Fecal metabolites of Swiss Webster mice mono-colonized with Bacteroides thetaiotaomicron versus germ-free

Germ-free male Swiss Webster mice were colonized with Bacteroides thetaiotaomicron, a common human gut symbiont known for breaking down dietary and host glycans, and compared after four weeks with germ-free mice from the same cohort. Fecal metabolites were assigned against a library of authentic standards.

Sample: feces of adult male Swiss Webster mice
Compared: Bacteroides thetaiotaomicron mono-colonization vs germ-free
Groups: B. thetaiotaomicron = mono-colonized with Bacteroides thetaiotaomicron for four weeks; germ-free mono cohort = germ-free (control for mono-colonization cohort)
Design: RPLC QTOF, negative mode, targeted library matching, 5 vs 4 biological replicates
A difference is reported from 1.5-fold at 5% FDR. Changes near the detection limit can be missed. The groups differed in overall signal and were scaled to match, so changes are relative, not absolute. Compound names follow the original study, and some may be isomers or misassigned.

Of 104 compounds tested, 21 were higher and 17 lower in “B. thetaiotaomicron” than in “germ-free mono cohort”.

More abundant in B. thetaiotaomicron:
compound	fold change	same direction in
Gulonic acid gamma-lactone	230×	5/5
Aminomalonic acid	49×	5/5
CAR 12:0	47×	5/5
N-Acetylglucosamine	32×	5/5
Indolelactic acid	30×	5/5
N-Acetylneuraminic acid	12×	5/5
Hydroxyphenyllactic acid	11×	5/5
Thymine	11×	5/5
Adenine	9.6×	5/5
Levulinic acid	7.9×	5/5
2-Hydroxy-3-methylpentanoic acid or 2-Hydroxy-4-methylpentanoic acid	5.7×	5/5
Pantothenic acid	5.2×	5/5
Malic acid	3.8×	5/5
2,6-Dihydroxybenzoic acid	3.3×	5/5
N-Acetyltryptophan	3×	5/5
Shikimic acid	2.1×	5/5
2-Hydroxybutyric acid or 3-Hydroxybutyric acid or 3-Hydroxyisobutyric acid	1.9×	5/5
N-Formylmethionine	1.9×	5/5
N-Acetylalanine	1.7×	5/5
Suberic acid	1.6×	5/5
Allantoin	1.6×	5/5

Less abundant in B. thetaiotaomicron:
name	fold change	same direction in
Lactose	63×	5/5
Guanosine	18×	5/5
Allothreonine or Homoserine	11×	5/5
Retinoic acid	6×	5/5
Glucuronic acid	5.9×	5/5
Leucine or Norleucine	3.8×	5/5
Uridine	3.8×	5/5
Thymidine	3.7×	5/5
3-Ureidopropionic acid or Asparagine or Glycyl-glycine	3.3×	5/5
Norvaline	2.8×	5/5
Inosine	2.6×	5/5
Maleamic acid	2.3×	5/5
Galactaric acid or Saccharic acid	2.1×	5/5
Serine	2×	5/5
Phenylalanine	2×	5/5
Aspartic acid	1.9×	5/5
Glutamine	1.8×	5/5

N-acetylglucosamine and N-acetylneuraminic acid rise, in keeping with this species' ability to release sugars from host mucin glycans, while lactose falls sharply. Many of these changes, such as the depletion of guanosine and other nucleosides, recur in most other colonized groups of the study and are not specific to this species.